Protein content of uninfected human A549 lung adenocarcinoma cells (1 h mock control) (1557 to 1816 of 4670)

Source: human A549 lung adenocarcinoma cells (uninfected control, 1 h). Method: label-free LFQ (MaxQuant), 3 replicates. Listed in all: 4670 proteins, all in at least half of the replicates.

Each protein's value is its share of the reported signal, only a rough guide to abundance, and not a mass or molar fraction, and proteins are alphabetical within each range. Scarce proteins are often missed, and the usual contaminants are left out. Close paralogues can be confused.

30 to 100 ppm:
gene	protein name
AARSD1	Alanyl-tRNA editing protein Aarsd1
AASDHPPT	L-aminoadipate-semialdehyde dehydrogenase-phosphopantetheinyl transferase
ABCC2	ATP-binding cassette sub-family C member 2
ABCC4	ATP-binding cassette sub-family C member 4
ABHD10	Palmitoyl-protein thioesterase ABHD10, mitochondrial
ABHD12	Lysophosphatidylserine lipase ABHD12
ABR	Active breakpoint cluster region-related protein
ACOX1	Peroxisomal acyl-coenzyme A oxidase 1
ADD1	Alpha-adducin
AFG3L2	Mitochondrial inner membrane m-AAA protease component AFG3L2
AIFM2	Ferroptosis suppressor protein 1
AIP	AH receptor-interacting protein
AKR7A2	Aflatoxin B1 aldehyde reductase member 2
ALDH16A1	Aldehyde dehydrogenase family 16 member A1
ATAD3A	ATPase family AAA domain-containing protein 3A
ATP13A1	Endoplasmic reticulum transmembrane helix translocase
ATP5F1D	ATP synthase F(1) complex subunit delta, mitochondrial
ATP5PD	ATP synthase peripheral stalk subunit d, mitochondrial
ATP6V0A1	V-type proton ATPase 116 kDa subunit a 1
ATP6V1C1	V-type proton ATPase subunit C 1
ATRIP	ATR-interacting protein
ATXN10	Ataxin-10
BAG2	BAG family molecular chaperone regulator 2
BIRC6	Dual E2 ubiquitin-conjugating enzyme/E3 ubiquitin-protein ligase BIRC6
BMS1	Ribosome biogenesis protein BMS1 homolog
CAP2	Adenylyl cyclase-associated protein 2
CBR3	Carbonyl reductase [NADPH] 3
CCDC124	Coiled-coil domain-containing protein 124
CD59	CD59 glycoprotein
CD81	CD81 antigen
CD9	CD9 antigen
CDK2	Cyclin-dependent kinase 2
CDV3	Protein CDV3 homolog
CEMIP2	Cell surface hyaluronidase CEMIP2
CERS2	Ceramide synthase 2
CHEK1	Serine/threonine-protein kinase Chk1
CHERP	Calcium homeostasis endoplasmic reticulum protein
CISD2	CDGSH iron-sulfur domain-containing protein 2
CLASP1	CLIP-associating protein 1
COASY	Bifunctional coenzyme A synthase
COX5B	Cytochrome c oxidase subunit 5B, mitochondrial
CPPED1	Serine/threonine-protein phosphatase CPPED1
CRIP1	Cysteine-rich protein 1
CSTF2	Cleavage stimulation factor subunit 2
CTR9	RNA polymerase-associated protein CTR9 homolog
CTSL	Procathepsin L
CUL4A	Cullin-4A
DAP3	Small ribosomal subunit protein mS29
DCTPP1	dCTP pyrophosphatase 1
DDB2	DNA damage-binding protein 2
DDX56	Probable ATP-dependent RNA helicase DDX56
DERA	Deoxyribose-phosphate aldolase
DHX36	ATP-dependent DNA/RNA helicase DHX36
DHX37	Probable ATP-dependent RNA helicase DHX37
DNAJA3	DnaJ homolog subfamily A member 3, mitochondrial
DNAJC2	DnaJ homolog subfamily C member 2
DNTTIP2	Deoxynucleotidyltransferase terminal-interacting protein 2
DPM1	Dolichol-phosphate mannosyltransferase subunit 1
ECI2	Enoyl-CoA delta isomerase 2
EDF1	Endothelial differentiation-related factor 1
EIF1/EIF1B	Eukaryotic translation initiation factor 1
EPN1	Epsin-1
ETHE1	Persulfide dioxygenase ETHE1, mitochondrial
EXOSC4	Exosome complex component RRP41
FAHD2A/FAHD2B	Oxaloacetate tautomerase FAHD2A, mitochondrial
FAM98A	Protein FAM98A
FANCI	Fanconi anemia group I protein
FAR1	Fatty acyl-CoA reductase 1
FXR2	RNA-binding protein FXR2
GALM	Galactose mutarotase
GAR1	H/ACA ribonucleoprotein complex subunit 1
GGT1	Glutathione hydrolase 1 proenzyme
GIGYF2	GRB10-interacting GYF protein 2
GIPC1	PDZ domain-containing protein GIPC1
GLDC	Glycine dehydrogenase (decarboxylating), mitochondrial
GNS	N-acetylglucosamine-6-sulfatase
GPS1	COP9 signalosome complex subunit 1
GSK3A	Glycogen synthase kinase-3 alpha
GSTK1	Glutathione S-transferase kappa 1
HADH	Hydroxyacyl-coenzyme A dehydrogenase, mitochondrial
HDAC6	Protein deacetylase HDAC6
HIBCH	3-hydroxyisobutyryl-CoA hydrolase, mitochondrial
HLA-A	HLA class I histocompatibility antigen, A alpha chain
HMGA1	High mobility group protein HMG-I/HMG-Y
HNRNPLL	Heterogeneous nuclear ribonucleoprotein L-like
HPGD	15-hydroxyprostaglandin dehydrogenase [NAD(+)]
HRAS	GTPase HRas
IDH3G	Isocitrate dehydrogenase [NAD] subunit gamma, mitochondrial
IK	Protein Red
ILKAP	Integrin-linked kinase-associated serine/threonine phosphatase 2C
ILVBL	2-hydroxyacyl-CoA lyase 2
IMUP	Immortalization up-regulated protein
IRF2BP2	Interferon regulatory factor 2-binding protein 2
ITGA2	Integrin alpha-2
ITGB4	Integrin beta-4
JMJD6	Bifunctional arginine demethylase and lysyl-hydroxylase JMJD6
KDM1A	Lysine-specific histone demethylase 1A
KIF11	Kinesin-like protein KIF11
KIFBP	KIF-binding protein
KPNA6/KPNA5	Importin subunit alpha-7
LARP4	La-related protein 4
LAS1L	Ribosomal biogenesis protein LAS1L
LGALS3BP	Galectin-3-binding protein
LIG3	DNA ligase 3
LIMS1	LIM and senescent cell antigen-like-containing domain protein 1
LSS	Lanosterol synthase
LYPLA1	Acyl-protein thioesterase 1
MACROH2A2	Core histone macro-H2A.2
MAVS	Mitochondrial antiviral-signaling protein
MCMBP	Mini-chromosome maintenance complex-binding protein
MOB1A/MOB1B	MOB kinase activator 1A
MOGS	Mannosyl-oligosaccharide glucosidase
MPHOSPH10	U3 small nucleolar ribonucleoprotein protein MPP10
MRE11	Double-strand break repair protein MRE11
MRPL12	Large ribosomal subunit protein bL12m
MRPL19	Large ribosomal subunit protein bL19m
MRPL38	Large ribosomal subunit protein mL38
MRPL39	Large ribosomal subunit protein mL39
MRPS27	Small ribosomal subunit protein mS27
MRPS7	Small ribosomal subunit protein uS7m
MRPS9	Small ribosomal subunit protein uS9m
MSI2	RNA-binding protein Musashi homolog 2
MYO6	Unconventional myosin-VI
NAA50	N-alpha-acetyltransferase 50
NAE1	NEDD8-activating enzyme E1 regulatory subunit
NAGK	N-acetyl-D-glucosamine kinase
NCSTN	Nicastrin
NDRG1	Protein NDRG1
NDUFA11	NADH dehydrogenase [ubiquinone] 1 alpha subcomplex subunit 11
NDUFA12	NADH dehydrogenase [ubiquinone] 1 alpha subcomplex subunit 12
NDUFA4	Cytochrome c oxidase subunit NDUFA4
NDUFS6	NADH dehydrogenase [ubiquinone] iron-sulfur protein 6, mitochondrial
NECTIN2	Nectin-2
NEDD8	Ubiquitin-like protein NEDD8
NHLRC2	NHL repeat-containing protein 2
NIP7	60S ribosome subunit biogenesis protein NIP7 homolog
NLE1	Notchless protein homolog 1
NOB1	RNA-binding protein NOB1
NOC3L	Nucleolar complex protein 3 homolog
NOC4L	Nucleolar complex protein 4 homolog
NOL10	Nucleolar protein 10
NOP16	Nucleolar protein 16
NUCB2	Nucleobindin-2
NUP153	Nuclear pore complex protein Nup153
NUP188	Nucleoporin NUP188
NUP37	Nucleoporin Nup37
NUP54	Nucleoporin p54
NUP85	Nuclear pore complex protein Nup85
NXF1	Nuclear RNA export factor 1
NXN	Nucleoredoxin
OXA1L	Mitochondrial inner membrane protein OXA1L
PAIP1	Polyadenylate-binding protein-interacting protein 1
PALS2	Protein PALS2
PARVA	Alpha-parvin
PBXIP1	Pre-B-cell leukemia transcription factor-interacting protein 1
PCK2	Phosphoenolpyruvate carboxykinase [GTP], mitochondrial
PCM1	Pericentriolar material 1 protein
PCNP	PEST proteolytic signal-containing nuclear protein
PDLIM7	PDZ and LIM domain protein 7
PDS5B	Sister chromatid cohesion protein PDS5 homolog B
PDXDC1	Pyridoxal-dependent decarboxylase domain-containing protein 1
PGLS	6-phosphogluconolactonase
PGM2	Phosphopentomutase
PHF5A	PHD finger-like domain-containing protein 5A
PLD3	5'-3' exonuclease PLD3
PLP2	Proteolipid protein 2
PLRG1	Pleiotropic regulator 1
PLXNB2	Plexin-B2
PPP1R12A	Protein phosphatase 1 regulatory subunit 12A
PPP3CA/PPP3CB	Protein phosphatase 3 catalytic subunit alpha
PPP6C	Serine/threonine-protein phosphatase 6 catalytic subunit
PREB	Guanine nucleotide-exchange factor SEC12
PRKCA	Protein kinase C alpha type
PRKRA	Interferon-inducible double-stranded RNA-dependent protein kinase activator A
PROCR	Endothelial protein C receptor
PRP4K	Serine/threonine-protein kinase PRP4 homolog
PRPS2	Ribose-phosphate pyrophosphokinase 2
PRPSAP1	Phosphoribosyl pyrophosphate synthase-associated protein 1
PRRC1	Protein PRRC1
PRXL2A	Peroxiredoxin-like 2A
PSME2	Proteasome activator complex subunit 2
PSPH	Phosphoserine phosphatase
PTGES2	Prostaglandin E synthase 2
PTK2	Focal adhesion kinase 1
PTPN1	Tyrosine-protein phosphatase non-receptor type 1
PTPN23	Tyrosine-protein phosphatase non-receptor type 23
PUS7	Pseudouridylate synthase 7 homolog
QDPR	Dihydropteridine reductase
RAB21	Ras-related protein Rab-21
RAB34	Ras-related protein Rab-34
RAB3GAP1	Rab3 GTPase-activating protein catalytic subunit
RAB3GAP2	Rab3 GTPase-activating protein non-catalytic subunit
RAD21	Double-strand-break repair protein rad21 homolog
RBM47	RNA-binding protein 47
RFC5	Replication factor C subunit 5
RHOG	Rho-related GTP-binding protein RhoG
RIC8A	Chaperone Ric-8A
RNF20	E3 ubiquitin-protein ligase BRE1A
RNPS1	RNA-binding protein with serine-rich domain 1
RPL7L1	Ribosomal protein uL30-like
RRM2	Ribonucleoside-diphosphate reductase subunit M2
RRP1	Ribosomal RNA processing protein 1 homolog A
S100A11	Protein S100-A11
SCAMP2	Secretory carrier-associated membrane protein 2
SCD	Stearoyl-CoA desaturase
SDF4	45 kDa calcium-binding protein
SEC11A	Signal peptidase complex catalytic subunit SEC11A
SEPHS1	Selenide, water dikinase 1
SERPINB9	Serpin B9
SF3A2	Splicing factor 3A subunit 2
SFN	14-3-3 protein sigma
SFXN3	Sideroflexin-3
SGTA	Small glutamine-rich tetratricopeptide repeat-containing protein alpha
SH3BGRL	Adapter SH3BGRL
SIN3A	Paired amphipathic helix protein Sin3a
SKP1	S-phase kinase-associated protein 1
SLC4A1AP	Kanadaptin
SLC5A6	Sodium-dependent multivitamin transporter
SMARCA1	SWI/SNF-related matrix-associated actin-dependent regulator of chromatin subfamily A member 1
SNRPE	Small nuclear ribonucleoprotein E
SNU13	NHP2-like protein 1
SNX3	Sorting nexin-3
SOAT1	Sterol O-acyltransferase 1
SOD2	Superoxide dismutase [Mn], mitochondrial
SPATS2L	SPATS2-like protein
SPCS2	Signal peptidase complex subunit 2
SRSF10	Serine/arginine-rich splicing factor 10
STAM	Signal transducing adapter molecule 1
STIM1	Stromal interaction molecule 1
STK4	Serine/threonine-protein kinase 4
STRN	Striatin
SUMF2	Inactive C-alpha-formylglycine-generating enzyme 2
SYNE1	Nesprin-1
SYPL1	Synaptophysin-like protein 1
TBC1D15	TBC1 domain family member 15
TEX10	Testis-expressed protein 10
TIPRL	TIP41-like protein
TMCO1	Calcium load-activated calcium channel
TMEM109	Voltage-gated monoatomic cation channel TMEM109
TMEM205	Transmembrane protein 205
TMEM33	Transmembrane protein 33
TMSB10	Thymosin beta-10
TMX3	Protein disulfide-isomerase TMX3
TRMT1L	tRNA (guanine(27)-N(2))-dimethyltransferase
TRMT6	tRNA (adenine(58)-N(1))-methyltransferase non-catalytic subunit TRM6
TRNT1	CCA tRNA nucleotidyltransferase 1, mitochondrial
TTC1	Tetratricopeptide repeat protein 1
TTLL12	Tubulin--tyrosine ligase-like protein 12
TXLNA	Alpha-taxilin
UBA3	NEDD8-activating enzyme E1 catalytic subunit
UBE2D3/UBE2D2	Ubiquitin-conjugating enzyme E2 D3
UBE2Z	Ubiquitin-conjugating enzyme E2 Z
UBLCP1	Ubiquitin-like domain-containing CTD phosphatase 1
UCHL5	Ubiquitin carboxyl-terminal hydrolase isozyme L5
VPS16	Vacuolar protein sorting-associated protein 16 homolog
WASHC2C/WASHC2A	WASH complex subunit 2C
WDR11	WD repeat-containing protein 11
WDR18	WD repeat-containing protein 18
YARS2	Tyrosine--tRNA ligase, mitochondrial
YKT6	Synaptobrevin homolog YKT6